# TG 18:1_18:2_20:5

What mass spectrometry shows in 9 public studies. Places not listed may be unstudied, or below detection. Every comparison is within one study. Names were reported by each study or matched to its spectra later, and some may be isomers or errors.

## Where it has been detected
* whole organism (Caenorhabditis elegans)  1 study
* whole body (Haemonchus contortus)  1 study
* bone (Homo sapiens)  1 study
* blood plasma (Homo sapiens)  1 study
* white adipose tissue (Homo sapiens)  1 study
* feces (Mus musculus)  1 study
* small intestine (Mus musculus)  1 study
* testis (Mus musculus)  1 study
* white adipose tissue (Mus musculus)  1 study
* blood serum (Mus musculus)  1 study
* brain (Mus musculus)  1 study

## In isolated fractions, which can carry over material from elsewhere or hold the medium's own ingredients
* blood plasma, lipoprotein fractions (Mus musculus)  1 study

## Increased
* day 12 vs day 2 of adulthood, control RNAi, in whole Caenorhabditis elegans worms fed RNAi bacteria: 2.6-fold (n=5)